**FAM111B – Serine protease FAM111B, Homo sapiens [Q6SJ93]**

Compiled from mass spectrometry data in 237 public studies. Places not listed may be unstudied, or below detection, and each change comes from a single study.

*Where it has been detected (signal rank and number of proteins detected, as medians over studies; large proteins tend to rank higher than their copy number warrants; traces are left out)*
- LNCaP AI cells | no. 1100 of 6700 (1 study)
- HaCaT cells (Homo sapiens with Human alphaherpesvirus 1) | no. 1200 of 5800 (1 study)
- SEM cells | no. 1700 of 8100 (1 study)
- embryoid bodies | no. 1700 of 7200 (1 study)
- 1321N1 cells | no. 2100 of 11000 (1 study)
- OCI-Ly1 cells | no. 2100 of 7900 (1 study)
- MDA-MB-468 cells | no. 2000 of 6700 (3 studies, 1700 to 3200)
- OVCAR-8 cells | no. 2100 of 6600 (1 study)
- Ramos cells | no. 2100 of 6600 (3 studies, 1500 to 3500)
- OE33 cells | no. 2000 of 5500 (1 study)
- giant cell tumor of bone cells | no. 2300 of 7000 (1 study)
- LS1034 cells | no. 2500 of 7900 (1 study)
- urothelial cells (Homo sapiens with BK polyomavirus) | no. 2500 of 7500 (1 study)
- Panc 10.05 cells | no. 2200 of 5500 (1 study)
- NCI-H929 cells | no. 2700 of 8500 (1 study)
- LM2 cells | no. 2600 of 7400 (1 study)
- JJN-3 cells | no. 2800 of 8400 (1 study)
- renal proximal tubular epithelial cells (Homo sapiens with BK polyomavirus) | no. 2700 of 7500 (1 study)
- NCI-H660 cells | no. 3000 of 9500 (1 study)
- BLM cells | no. 2800 of 7700 (1 study)
- PEO1 cells | no. 2600 of 6300 (1 study)
- prostate tumor orthograft (Homo sapiens with Mus musculus) | no. 1800 of 3000 (1 study)
- ovarian tumor | no. 3200 of 8900 (1 study)
- COR-L24 cells | no. 3200 of 8500 (1 study)
- HPB-ALL cells | no. 2000 of 3200 (1 study)
- SK-MEL-147 cells | no. 3100 of 8000 (1 study)
- SW480 cells | no. 3200 of 7900 (5 studies, 930 to 4000)
- colorectal cancer organoids | no. 2800 of 6200 (1 study)
- T-ALL cells | no. 3200 of 7500 (1 study)
- Merkel cell carcinoma xenograft tumor (Homo sapiens with Mus musculus) | no. 3800 of 11000 (1 study)
- SUM159PT cells | no. 3000 of 6800 (2 studies, 2100 to 4000)
- urothelial cells | no. 3200 of 7500 (1 study)
- blastocyst | no. 2800 of 5800 (1 study)
- NALM-6 cells | no. 3400 of 8100 (1 study)
- HaCaT cells | no. 3400 of 8400 (3 studies, 1100 to 5500)
- HEK293 cells | no. 3300 of 7500 (9 studies, middle half 3000 to 3800)
- T cells | no. 2800 of 5400 (1 study)
- LS180 cells | no. 4000 of 11000 (1 study)
- A549-ACE2 cells | no. 3100 of 6300 (1 study)
- Caco-2 cells | no. 3300 of 7100 (2 studies, 2400 to 4100)
- Flp-In T-REx 293 cells | no. 3600 of 8300 (1 study)
- osteosarcoma cells | no. 3300 of 7100 (1 study)
- renal proximal tubular epithelial cells | no. 3400 of 7500 (1 study)
- A549-hACE2 cells (Homo sapiens with Severe acute respiratory syndrome coronavirus 2) | no. 3200 of 6700 (1 study)
- U2OS cells | no. 3400 of 7400 (9 studies, middle half 3100 to 4000)
- MM.1S cells | no. 3100 of 6100 (6 studies, 1100 to 3800)
- A673 cells | no. 3200 of 6300 (1 study)
- HEK293T cells | no. 3300 of 6700 (4 studies, 2900 to 4000)
- HUVEC-CS cells | no. 3100 of 5900 (1 study)
- SU.86.86 cells | no. 3600 of 7900 (1 study)
- A549-hACE2 cells | no. 3300 of 6700 (1 study)
- foreskin fibroblasts | no. 3500 of 7200 (1 study)
- BT-20 cells | no. 3700 of 8100 (1 study)
- A549-ACE2 cells (Homo sapiens with Severe acute respiratory syndrome coronavirus 2) | no. 3300 of 6300 (1 study)
- glioma stem cells | no. 3800 of 8500 (2 studies, 3300 to 4300)
- TIG-3 cells | no. 3400 of 6700 (1 study)
- 1BR3-hTERT cells | no. 3600 of 7400 (1 study)
- Jurkat cells | no. 3700 of 7600 (2 studies, 2400 to 5000)
- germinal vesicle oocytes | no. 3300 of 6000 (1 study)
- NCI-H1568 cells | no. 3600 of 7200 (1 study)
- NCI-H1975 cells | no. 3800 of 7900 (1 study)
- HT-29 cells | no. 4100 of 9100 (3 studies, 690 to 5600)
- DU145 cells | no. 3500 of 6200 (2 studies, 2800 to 4200)
- HT-1080 cells | no. 4100 of 8500 (2 studies, 3400 to 4800)
- head and neck squamous cell carcinoma tumor | no. 4200 of 9200 (1 study)
- OPM-2 cells | no. 4000 of 8100 (1 study)
- T-REx-293 cells | no. 3800 of 7100 (2 studies, 2900 to 4700)
- HPAC cells | no. 3500 of 6100 (1 study)
- UM-UC-3 cells | no. 3300 of 5200 (1 study)
- LNCaP cells | no. 4000 of 7800 (2 studies)
- HAP1 cells | no. 3900 of 7200 (7 studies, 2400 to 4600)
- A375 cells | no. 3900 of 7100 (4 studies, 3700 to 5500)
- PNT1A cells | no. 3300 of 5300 (1 study)
- ERα-CALUX cells | no. 3100 of 4700 (1 study)
- MOLT-4 cells | no. 3600 of 6100 (1 study)
- HCT116 cells | no. 4300 of 8700 (5 studies, 2400 to 5100)
- SW620 cells | no. 3800 of 6800 (3 studies, 3500 to 4100)
- 2-cell embryo | no. 3600 of 6100 (1 study)
- 22Rv1 cells | no. 3400 of 5200 (5 studies, 450 to 3700)
- embryonic stem cells | no. 4500 of 9000 (3 studies, 2800 to 5000)
- SK-N-BE(2) cells (Homo sapiens with Human alphaherpesvirus 3) | no. 3500 of 5600 (1 study)
- T47D cells | no. 3600 of 5900 (1 study)
- KM12SM cells | no. 3900 of 6700 (1 study)
- cervical squamous cell carcinoma cells | no. 3800 of 6300 (1 study)
- MDA-MB-231 cells | no. 3900 of 6500 (10 studies, middle half 3300 to 4700)
- SK-MEL-2 cells | no. 4300 of 8000 (1 study)
- MCF-7 cells | no. 4000 of 7000 (8 studies, middle half 3100 to 4500)
- CD4+ T cells | no. 4300 of 7700 (2 studies, 3200 to 5300)
- glioblastoma cells | no. 4500 of 8700 (2 studies, 1900 to 7100)
- SNU-C5 cells | no. 4400 of 8000 (1 study)
- SNU-C5 cells (Homo sapiens with Escherichia coli) | no. 4700 of 9100 (1 study)
- AsPC-1 cells | no. 4000 of 6700 (1 study)
- RPMI-8226 cells | no. 3900 of 6200 (2 studies, 3100 to 4700)
- MIA PaCa-2 cells | no. 4100 of 7000 (3 studies, 3800 to 4800)
- bone marrow mesenchymal stem cells | no. 4100 of 7100 (1 study)
- Hs 578T cells | no. 3700 of 5500 (1 study)
- H441 cells | no. 4400 of 7700 (2 studies, 4000 to 4700)
- RS4;11 cells | no. 3800 of 5800 (1 study)
- Caco-2 cells (Homo sapiens with Severe acute respiratory syndrome coronavirus 2) | no. 4300 of 7400 (1 study)
- SW1463 cells | no. 4600 of 8600 (1 study)
- A431 cells | no. 4500 of 8000 (2 studies, 4100 to 4900)
- fibroblasts (Homo sapiens with Human betaherpesvirus 5) | no. 4200 of 6900 (1 study)
- SH-SY5Y cells | no. 4900 of 9400 (3 studies, 4000 to 6500)
- DLD-1 cells | no. 4500 of 7800 (4 studies, 1700 to 6100)
- LP-1 cells | no. 4600 of 8100 (1 study)
- GP2d cells | no. 4000 of 6200 (1 study)
- Huh7 cells | no. 4700 of 8600 (2 studies, 3500 to 6000)
- cultured cancer cells | no. 4700 of 8300 (1 study)
- MelJuSo cells | no. 4200 of 6700 (1 study)
- QBI-293 cells | no. 4300 of 7000 (1 study)
- transplanted colon organoids | no. 4200 of 6700 (1 study)
- induced pluripotent stem cells | no. 4600 of 7800 (8 studies, middle half 4200 to 4800)
- LPS141 cells | no. 4800 of 8200 (1 study)
- osteoblasts | no. 4400 of 7100 (1 study)
- A549 cells | no. 4700 of 8100 (2 studies, 3800 to 5700)
- Calu-3 cells (Homo sapiens with Severe acute respiratory syndrome coronavirus 2) | no. 4500 of 7400 (2 studies, 4300 to 4800)
- Flp-In 293 cells | no. 4600 of 7700 (1 study)
- cancer cell lines | no. 4400 of 6900 (2 studies, 4300 to 4600)
- Ewing sarcoma cells | no. 4600 of 7300 (1 study)
- HMC3 cells | no. 4800 of 8100 (2 studies, 4600 to 5000)
- colon organoids | no. 4600 of 7500 (1 study)
- MD55A3 cells | no. 4700 of 7700 (1 study)
- HFFF-TERT fibroblasts | no. 4500 of 7000 (1 study)
- melanoma cells | no. 4700 of 7400 (1 study)
- SNU-423 cells | no. 4400 of 6600 (1 study)
- KYSE-270 cells | no. 5000 of 8300 (1 study)
- prostate cancer cells | no. 5100 of 8400 (2 studies, 4800 to 5300)
- Calu-3 cells | no. 4800 of 7400 (1 study)
- MCF7 and T47D cells | no. 4800 of 7400 (1 study)
- WM239A cells | no. 4700 of 7100 (1 study)
- HEK293 Flp-In cells | no. 5100 of 8400 (1 study)
- CD8+ CAR-T cells | no. 4500 of 6400 (1 study)
- colon goblet cells | no. 4600 of 6800 (1 study)
- OVCAR-3 cells | no. 5300 of 8700 (2 studies, 4300 to 6200)
- HFFF-TERT fibroblasts (Homo sapiens with Vaccinia virus) | no. 4800 of 7200 (1 study)
- EBC-1 cells | no. 4800 of 7100 (1 study)
- PANC-1 cells | no. 5200 of 8200 (2 studies)
- DAOY cells | no. 4800 of 7000 (1 study)
- NCI-H2030 cells | no. 5200 of 7900 (1 study)
- lymphoma cell lines | no. 5600 of 9100 (1 study)
- KBM-7 cells | no. 5100 of 7500 (1 study)
- IMR-90 cells | no. 5400 of 8500 (1 study)
- fibroblasts | no. 5100 of 7300 (1 study)
- D283 Med cells | no. 5800 of 9600 (1 study)
- gastric cancer cell lines | no. 5200 of 7500 (1 study)
- HepG2 cells | no. 5400 of 8200 (1 study)
- SK-MEL-28 cells | no. 6300 of 11000 (1 study)
- PC-3 cells | no. 5800 of 9000 (1 study)
- TT cells | no. 5500 of 8100 (1 study)
- K562 cells | no. 5700 of 8100 (1 study)
- iPSC-derived cardiomyocytes | no. 7500 of 11000 (1 study)

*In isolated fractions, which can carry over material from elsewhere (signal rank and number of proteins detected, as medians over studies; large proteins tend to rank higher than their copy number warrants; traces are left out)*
- RPE1 cells, chromatin | no. 1400 of 4600 (1 study)

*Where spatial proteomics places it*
- nucleus | U2OS cells, NCI-H1568 cells, NCI-H1975 cells, NCI-H2009 cells, NCI-H727 cells, Flp-In 293 cells, CFBE41o- cells

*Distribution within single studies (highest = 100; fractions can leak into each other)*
- HCC1954 cells 100, HCC70 cells 100, HCC1187 cells 90, SK-BR-3 cells 73, down to HCC1937 cells 49
- T47D cells 100, BT-20 cells 79, HCC38 cells 70, HCC1143 cells 69, down to HCC1419 cells 34
- HCC2157 cells 100, MDA-MB-468 cells 73, MDA-MB-453 cells 61, BT-549 cells 54, down to SUM185PE cells 32
- induced pluripotent stem cells 100, embryoid bodies 97, foreskin fibroblasts 45
- HT-29 cells 100, RKO cells 66, induced pluripotent stem cells 41
- embryonic stem cells 100, embryoid bodies 53, foreskin fibroblasts 49
- embryonic stem cells 100, foreskin fibroblasts 60, embryoid bodies 50
- KOPN-8 cells 100, 380 cells 69, COG-LL-319h cells 66, HPB-ALL cells 62, down to CCRF-HSB-2 cells 15
- COR-L24 cells 100, SU.86.86 cells 72, KYSE-270 cells 28, TT cells 20
- U2OS cells 100, RPE1 cells 90, HCT116 cells 37, HEK293T cells 8
- BLM cells 100, SK-MEL-147 cells 86, NCI-H1975 cells 57, A431 cells 51, down to Jurkat cells 25
- Panc 10.05 cells 100, HPAC cells 39, AsPC-1 cells 30, MIA PaCa-2 cells 22, down to PANC-1 cells 15

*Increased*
- human 22Rv1 prostate cancer cells vs human RWPE-1 benign prostate epithelial cells; 22Rv1 prostate cancer cells vs benign RWPE-1 cells, both in MEM: 1.7-fold (n=3)
- BRAF-inhibitor-resistant human A375R melanoma cells selected with PLX4032 vs human A375 melanoma cells; BRAF-inhibitor-resistant A375R vs parental A375, both DMSO-treated: quantified only in A375R DMSO (n=4)
- primary B cells isolated from human peripheral blood and cultured; EBV infection (4 days) vs uninfected: 6.8-fold (n=3)
- primary B cells isolated from human peripheral blood and cultured; EBV infection (7 days) vs uninfected: 4.9-fold (n=3)
- primary B cells isolated from human peripheral blood and cultured; EBV infection (14 days) vs uninfected: 3.5-fold (n=3)
- primary B cells isolated from human peripheral blood and cultured; EBV infection (28 days) vs uninfected: 2.1-fold (n=3)
- cultured human cells (FamC set); Torin plus CK2 inhibitor vs Torin alone: 1.5-fold (n=4)
- cultured human cells (FamB set); Torin plus CK2 inhibitor vs Torin alone: 1.5-fold (n=4)
- patient-derived GNS166 glioma stem cells cultured as adherent neural stem cell cultures; 5 µM FRB44 vs untreated: 1.7-fold (n=4)
- mitochondria isolated from human HEK293 cells; MG132 vs untreated, in wild type: 2-fold (n=3)
- human HFFF-TERT fibroblasts; MG132 (from 2 h after infection) vs no MG132, in vaccinia virus infection at 12 h: 1.4-fold (n=3)
- human hTERT-RPE-1 cells synchronised with palbociclib; 6 h (S phase) vs 0 h after release from palbociclib arrest: 4.7-fold (n=2)
- human hTERT-RPE-1 cells synchronised with palbociclib; 10 h (G2) vs 0 h after release from palbociclib arrest: 3.8-fold (n=2)
- human hTERT-RPE-1 cells synchronised with palbociclib; 15 h (M/early G1) vs 0 h after release from palbociclib arrest: 2.7-fold (n=2)
- H9 human embryonic stem cells differentiating into induced neurons by NGN2 induction; day 1 vs day 0 of neuronal differentiation: 1.4-fold (n=2)
- early-stage non-small cell lung cancer tumours; squamous cell carcinoma vs adenocarcinoma: 1.5-fold (n=32)
- early-stage non-small cell lung cancer tumours; large cell carcinoma vs adenocarcinoma: 1.4-fold (n=22)
- early-stage non-small cell lung cancer tumours; large cell neuroendocrine carcinoma vs adenocarcinoma: 3.4-fold (n=10)
- human MCF7 breast cancer cells; long-term estrogen-deprived (LTED) vs parental, both serum-starved and unstimulated: 1.6-fold (n=3)
- human MiaPaCa-2 pancreatic cancer cells; WEHI-092 (10 µM, 24 h) vs DMSO: 3-fold (n=5)
- human OPM2 multiple myeloma cells; 3 nM carfilzomib (16 h) vs DMSO: 1.3-fold (n=3)
- human PaTu-8902 pancreatic cancer cells; 5 uM brequinar (7 days) vs DMSO: 1.3-fold (n=3)
- human PaTu-8988T pancreatic cancer cells; 5 uM brequinar (24 h) vs DMSO: 2-fold (n=3)
- human SK-N-BE2 neuroblastoma cells; VZV infection (48 h) vs uninfected: 2-fold (n=12)
- human SK-N-BE2 neuroblastoma cells; VZV infection (22 h) vs uninfected: 1.5-fold (n=4)
- human SK-N-BE2 neuroblastoma cells expressing Cas9; MPP8 knockout vs non-targeting control: 1.9-fold (n=3)
- human naive pluripotent stem cells differentiated in 2D culture toward trophectoderm; 2% DMSO vs N2B27 medium without DMSO: 1.6-fold
- human U251 glioblastoma cells under continuous temozolomide treatment; temozolomide for 21 days vs untreated: 1.7-fold (n=5)
- human U2OS osteosarcoma cells; Nutlin-3a (24 h) vs DMSO, in RFX7 knock-out cells: 2.4-fold (n=10)
- human U2OS cells; EL133 vs Bardoxolone: 1.6-fold (n=4)

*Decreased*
- human 1BR3-hTERT immortalized fibroblasts; 6 Gy irradiation (48 h) vs untreated, in PBRM1 knockout cells: 18-fold (n=2)
- human A375 melanoma cells; vemurafenib (24 h) vs untreated: 1.7-fold (n=3)
- human A431 epidermoid carcinoma cells; gefitinib (48 h) vs untreated, both with control siRNA: 1.7-fold (n=3)
- human A431 epidermoid carcinoma cells; gefitinib (48 h) vs untreated, both with BCL6 siRNA: 1.4-fold (n=3)
- differentiated polarized monolayers of human ARPE-19 cells; LPS (24 h) vs untreated: 4.2-fold (n=3)
- human BT474 breast cancer cells; 20 µM E2 vs untreated: 2-fold (n=4)
- primary human intrahepatic cholangiocytes grown in culture; 3 µM Compound X (18 h) vs DMSO vehicle: 1.9-fold (n=3)
- 10-week cortical organoids differentiated from human induced pluripotent stem cells vs human induced pluripotent stem cells (UCLiOO017-A-1 line); cortical organoids (IDMA medium) vs undifferentiated iPSCs: quantified only in iPSC (n=3)
- cultured human cells (FamB set); Torin plus ATR inhibitor vs Torin alone: 1.4-fold (n=4)
- cultured human cells; FBL knockdown vs scrambled control, 48 h: 1.4-fold (n=3)
- cultured human cells; FBL knockdown vs scrambled control, 96 h: 1.6-fold (n=3)
- human neural stem cells differentiated in culture for 14 days vs human neural stem cells in culture; 14 days of differentiation (PBS) vs undifferentiated: quantified only in undifferentiated (n=3)
- embryoid bodies differentiated from human H9 embryonic stem cells vs human H9 embryonic stem cells; embryoid body differentiation vs undifferentiated stem cells: 1.9-fold (n=3)
- embryoid bodies differentiated from human HS980 embryonic stem cells vs human HS980 embryonic stem cells; embryoid body differentiation vs undifferentiated stem cells: 2-fold (n=3)
- human HCC827 lung adenocarcinoma cells; gefitinib-resistant HCC827/GR vs parental HCC827: quantified only in HCC827 parental (n=3)
- human HCCLM3 hepatocellular carcinoma cells; TGFB1 (10 ng/mL, 48 h) vs untreated: quantified only in untreated (n=3)
- human HEK293 cells; BI03058451 (1 µM, 24 h) vs DMSO: 1.8-fold (n=3)
- human HEK293 cells; cycloheximide (100 µg/ml, 24 h) vs DMSO: 1.5-fold (n=3)
- human HEK293 cells; CC-885 (1 µM, 24 h) vs DMSO: 1.9-fold (n=3)
- human HEK293 wild-type cells; hypoxia (1% O2, 1 week) vs normoxia (21% O2): 1.6-fold (n=3)
- human Hep3B hepatoma cells with endogenous PNPLA3 (HiBiT-tagged); PNPLA3-I148M vs wild-type PNPLA3, both treated with oleic acid for 16 h: 1.3-fold (n=8)
- human HepG2 cells; PRMT6 knockout vs none, both in JMJD5 knockout cells: 1.5-fold (n=3)
- human HT29 colorectal cancer cells; PHD2 and GSTP1 double knockout vs control: 1.7-fold (n=3)
- NP-40-insoluble fraction of human IMR90 lung fibroblasts; replicative senescent vs proliferative, both ATP-supplemented: 2.3-fold (n=4)
- total lysate of human IMR90 lung fibroblasts; replicative senescent vs proliferative: quantified only in Proliferative (n=4)
- proliferative early-passage human IMR90 lung fibroblasts; Inflachromene (5 days) vs untreated: quantified only in untreated (n=3)
- proliferative early-passage human IMR90 lung fibroblasts; DMAG-17 (3 days) vs untreated: quantified only in untreated (n=3)
- proliferative early-passage human IMR90 lung fibroblasts; serum starvation (0.01% FBS, 1 day) vs complete medium: quantified only in untreated (n=3)
- proliferative early-passage human IMR90 lung fibroblasts; hydrogen peroxide (2 h, lysed 24 h later) vs untreated: quantified only in untreated (n=3)
- human IMR90 lung fibroblasts; replicative senescence vs proliferative cells: 2-fold (n=4)
- human IMR90 lung fibroblasts; replicative senescence vs proliferative: 1.6-fold (n=4)
- human IMR90 lung fibroblasts; replicative senescence vs proliferative, both treated with 8 uM Bortezomib for 4 h: 1.7-fold (n=4)
- induced hepatocytes differentiated from human iPSCs in culture vs human induced pluripotent stem cells; induced hepatocytes vs iPSCs, both control: quantified only in iPSC control (n=5)
- human hiPSC-derived Ngn2-induced neurons vs human hiPSCs; Ngn2-induced neurons (18 days) vs hiPSCs: 14-fold (n=2)
- H9 human embryonic stem cells differentiating into induced neurons by NGN2 induction; day 4 vs day 0 of neuronal differentiation: 1.6-fold (n=2)
- H9 human embryonic stem cells differentiating into induced neurons by NGN2 induction; day 8 vs day 0 of neuronal differentiation: 2.3-fold (n=2)
- H9 human embryonic stem cells differentiating into induced neurons by NGN2 induction; day 10 vs day 0 of neuronal differentiation: 2.2-fold (n=2)
- H9 human embryonic stem cells differentiating into induced neurons by NGN2 induction; day 12 vs day 0 of neuronal differentiation: 1.9-fold (n=2)
- human iPSC-derived cells carrying doxycycline-inducible NGN2, cultured feeder-free; day 7 of neuronal induction vs undifferentiated iPSCs: quantified only in iPSC (n=3)
- human iPSC-derived cells carrying doxycycline-inducible NGN2, cultured feeder-free; day 14 of neuronal induction vs undifferentiated iPSCs: quantified only in iPSC (n=3)
- human KOLF2.1J iPSCs differentiated into neurons in culture; day 3 of neuronal differentiation vs undifferentiated iPSCs: 1.7-fold (n=5)
- human KOLF2.1J iPSCs differentiated into neurons in culture; day 10 of neuronal differentiation vs undifferentiated iPSCs: 7.3-fold (n=5)
- human KOLF2.1J iPSCs differentiated into neurons in culture; day 14 of neuronal differentiation vs undifferentiated iPSCs: 2.2-fold (n=5)
- human KOLF2.1J iPSCs differentiated into neurons in culture; day 21 of neuronal differentiation vs undifferentiated iPSCs: 5.3-fold (n=5)
- human NGN3-inducible iPSC-derived neurons (NGN3m line) differentiated in culture; day 3 vs day 0 of doxycycline-induced NGN3 differentiation: 1.8-fold (n=3)
- human NGN3-inducible iPSC-derived neurons (NGN3m line) differentiated in culture; day 5 vs day 0 of doxycycline-induced NGN3 differentiation: quantified only in Day 0 (n=3)
- human NGN3-inducible iPSC-derived neurons (NGN3m line) differentiated in culture; day 5 vs day 3 of doxycycline-induced NGN3 differentiation: quantified only in Day 3 (n=3)
- human Ff-I01 iPSCs differentiated into hepatocyte-like cells in 2D culture; day 11 of differentiation vs day 0 iPSCs: 2-fold (n=3)
- human Ff-I01 iPSCs differentiated into hepatocyte-like cells in 2D culture; day 13 of differentiation vs day 0 iPSCs: 2.8-fold (n=3)
- human Ff-I01 iPSCs differentiated into hepatocyte-like cells in 2D culture; day 21 of differentiation vs day 0 iPSCs: 3.7-fold (n=3)
- human KASUMI-10 acute lymphoblastic leukemia cells; triciribine (24 h) vs DMSO (24 h): 1.4-fold (n=4)
- human KASUMI-2 acute lymphoblastic leukemia cells; triciribine (24 h) vs DMSO (24 h): 1.3-fold (n=4)
- human LNCaP prostate cancer cells vs human RWPE-1 benign prostate epithelial cells; LNCaP prostate cancer cells vs benign RWPE-1 cells, both in MEM: 1.6-fold (n=3)
- human LNCaP cells grown in charcoal-stripped serum medium; 10 nM R1881 vs ethanol vehicle: 4.4-fold (n=3)
- human LNCaP cells; compound T (48 h) vs DMSO: 2.9-fold (n=3)
- human MCF7 breast cancer cells; STARD7 shRNA knockdown vs control shRNA: 2-fold (n=3)
- human MDA-MB-231 breast cancer cells; CD44 siRNA knockdown vs control: 1.9-fold (n=3)
- human MDA-MB-231 breast cancer cells; palbociclib (7 days) vs DMSO, in serum-containing medium: 3.6-fold (n=2)
- human MDA-MB-231 breast cancer cells; palbociclib (7 days) vs DMSO, serum-free medium for the last 24 h: 3.1-fold (n=3)
- human MDA-MB-231 triple-negative breast cancer cells; radioresistant vs parental (radiosensitive): 1.8-fold (n=3)
- human MEL202 uveal melanoma cells with SF3B1 R625G mutation; talazoparib (50 nM, 48 h) vs DMSO: 1.8-fold (n=3)
- human MEL202 R625G-DEG (SF3B1 revertant, degron knock-in) uveal melanoma cells; talazoparib (50 nM, 48 h) vs DMSO: 1.4-fold (n=2)
- human MHH-ES-1 Ewing sarcoma cells with doxycycline-inducible EWSR1-FLI1 shRNA; doxycycline-induced EWSR1-FLI1 knockdown vs untreated: 1.5-fold (n=3)
- human MIA PaCa-2 pancreatic cancer cells; JPH203 plus MK-2206 vs JPH203 alone: 1.3-fold (n=3)
- human MM.1S multiple myeloma cells; palbociclib (24 h) vs DMSO: 2.8-fold (n=2)
- human MM.1S multiple myeloma cells; YKL-06-102 (24 h) vs DMSO: 2.3-fold (n=2)
- human MM1.S multiple myeloma cells; dexamethasone vs solvent control: 1.7-fold (n=4)
- human MM1.S multiple myeloma cells; dexamethasone plus spironolactone 10 µM vs solvent control: 2-fold (n=4)
- human MM.1S multiple myeloma cells; E14 (1 µM, 18 h) vs DMSO: 2.6-fold (n=4)
- human MP41 uveal melanoma cells expressing Cas9 with a doxycycline-inducible CDS2 sgRNA; doxycycline-induced CDS2 knockout vs DMSO vehicle: 1.5-fold (n=3)
- human NCI-H1944 lung adenocarcinoma cells; IFN-γ (48 h) vs no IFN-γ, both with negative control siRNA: 2-fold (n=3)
- human NCI-H1944 lung adenocarcinoma cells; IFN-γ (24 h) vs no IFN-γ, both with PTP4A1 siRNA: 1.3-fold (n=3)
- human NCI-H1944 lung adenocarcinoma cells; IFN-γ (48 h) vs no IFN-γ, both with PTP4A1 siRNA: 2.3-fold (n=3)
- human OCI-Ly18 diffuse large B cell lymphoma cells; DOT1L inhibitor plus EZH2 inhibitor vs DMSO: 1.7-fold (n=4)
- human OMM2.5 uveal melanoma cells expressing Cas9 with a doxycycline-inducible CDS2 sgRNA; doxycycline-induced CDS2 knockout vs DMSO vehicle: 4.4-fold (n=3)
- human PANC-1 pancreatic cancer cells; RMC-7977 (24 h) vs DMSO: 2-fold (n=3)
- human PANC-1 pancreatic cancer cells; RMC-7977 (168 h) vs DMSO: 1.7-fold (n=3)
- human PC3 prostate cancer cells vs human RWPE-1 benign prostate epithelial cells; PC3 prostate cancer cells vs benign RWPE-1 cells, both in MEM: 1.8-fold (n=3)
- human PC3 cells; compound T (48 h) vs DMSO: quantified only in PC3 DMSO (n=3)
- human RD-ES Ewing sarcoma cells with doxycycline-inducible EWSR1-FLI1 shRNA; doxycycline-induced EWSR1-FLI1 knockdown vs untreated: 1.9-fold (n=3)
- human ReNcell neural stem cells differentiated into neurons; day 3 vs day 0 of neuronal induction, 2D culture: 2.7-fold (n=2)
- human ReNcell neural stem cells differentiated into neurons; day 8 vs day 0 of neuronal induction, 2D culture: 2.9-fold (n=2)
- human ReNcell neural stem cells differentiated into neurons; day 18 vs day 0 of neuronal induction, 2D culture: 1.9-fold (n=2)
- human SH-SY5Y neuroblastoma cells; FT671 vs DMSO, undifferentiated: 5.5-fold (n=3)
- human SH-SY5Y neuroblastoma cells; differentiation for 10 days vs undifferentiated, wild type: quantified only in WT undifferentiated (n=3)
- human SU-DHL-6 diffuse large B cell lymphoma cells; DOT1L inhibitor plus EZH2 inhibitor vs DMSO: 1.5-fold (n=4)
- human SW1222 colorectal cancer cells; hypoxia vs normoxia, both at pH 6.4: 2.7-fold (n=3)
- human SW1222 colorectal cancer cells; acidic pH 6.4 vs pH 7.4, both in hypoxia: 2.8-fold (n=3)
- human SW620 colorectal adenocarcinoma cells vs human SW480 colorectal adenocarcinoma cells; SW620 vs SW480 cells: 1.3-fold (n=3)
- small extracellular vesicles from human triple-negative breast cancer cells; chloroquine vs untreated: 1.3-fold (n=3)
- human U2OS cells; Bardoxolone vs DMSO: 1.9-fold (n=4)
- human VL-17A cells (HepG2 derivative overexpressing alcohol dehydrogenase and CYP2E1); 100 mM ethanol for 48 h vs untreated: 1.6-fold (n=5)

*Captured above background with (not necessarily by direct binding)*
- anti-GFP pull-downs from human HEK293 cells; GFP-NRBP1 pull-down vs wild-type cells (no GFP), untreated: quantified only in GFP-NRBP1 untreated (n=5, technical repeats)
- anti-GFP pull-downs from human HEK293 cells; GFP-NRBP1 pull-down vs wild-type cells (no GFP), both treated with 0.5 M sorbitol for 30 min: quantified only in GFP-NRBP1 sorbitol (n=5, technical repeats)
- nucleic acid affinity pull-downs from lysates of human THP-1 cells; poly(I:C) vs poly(C): quantified only in poly(I:C) (n=4)

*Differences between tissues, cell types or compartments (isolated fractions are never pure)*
- Homo sapiens; fibroblasts vs iPSCs: 2.2-fold lower (n=3)
- Homo sapiens; foreskin fibroblasts vs H9 embryonic stem cells: 2-fold lower (n=3)
- Homo sapiens; foreskin fibroblasts vs HS980 embryonic stem cells: 1.6-fold lower (n=3)
- Homo sapiens; HT-29 cells vs iPSCs: 2.4-fold higher (n=3)
- Homo sapiens; RKO cells vs iPSCs: 1.6-fold higher (n=3)

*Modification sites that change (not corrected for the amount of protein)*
- K207 acetylation (Q6SJ93): human HAP1 cells; HDAC3 knockout with catalytically inactive HDAC3 vs wild type: 1.5-fold lower (n=3)
- S11 phosphorylation (Q6SJ93): human OVCAR5 ovarian cancer cells; cisplatin for 24 h vs untreated, V5 control cells: 2.3-fold lower (n=4)
- S11 phosphorylation (Q6SJ93): human OVCAR5 ovarian cancer cells; cisplatin for 24 h vs untreated, V5-CT45 cells: 2.7-fold lower (n=4)
- S51 phosphorylation (Q6SJ93): human BL-2 Burkitt lymphoma cells; 30 min anti-IgM stimulation vs unstimulated, both with DMSO solvent: 2.5-fold higher (n=2)
- Y108 tyrosine phosphorylation (Q6SJ93): human DOHH2 B-cell lymphoma cells; CSK inhibitor (120 min) vs DMSO: 2-fold lower (n=3)